== YLR108C (BTB/POZ domain-containing protein YLR108C) in Saccharomyces cerevisiae [Q12259] ==

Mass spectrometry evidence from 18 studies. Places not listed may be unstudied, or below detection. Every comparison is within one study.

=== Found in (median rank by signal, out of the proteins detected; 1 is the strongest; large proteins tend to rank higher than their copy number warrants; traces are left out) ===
cultured cells; no. 2400 of 3900 (12 studies, middle half 2100 to 2600)

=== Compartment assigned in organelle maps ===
nucleus; yeast cells

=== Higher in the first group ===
nitrogen limitation (C/N 50) vs carbon limitation [Saccharomyces cerevisiae chemostat cultures at dilution rate 0.2 per hour]: 1.5-fold (n=2)
2 h recovery vs YPE growth, wild type [Saccharomyces cerevisiae cells]: 3.6-fold (n=3)

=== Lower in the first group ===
desiccated and rehydrated soluble fraction vs total lysate [clarified lysate of Saccharomyces cerevisiae BY4742 cells from log-phase culture]: 1.5-fold (n=3)
oleate vs glucose as carbon source [whole cells of Saccharomyces cerevisiae strain BY4741]: quantified only in glucose (n=4)

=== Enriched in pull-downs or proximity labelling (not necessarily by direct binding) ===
His-Hsc82 pull-down vs untagged strain pull-down [cobalt-affinity pull-downs from UV-irradiated Saccharomyces cerevisiae W303 cells]: quantified only in His-Hsc82 WT (n=3)
His-Hsp90-Bpa pull-down vs untagged strain pull-down [cobalt-affinity pull-downs from UV-irradiated Saccharomyces cerevisiae W303 cells]: quantified only in Hsp90-Bpa (n=3)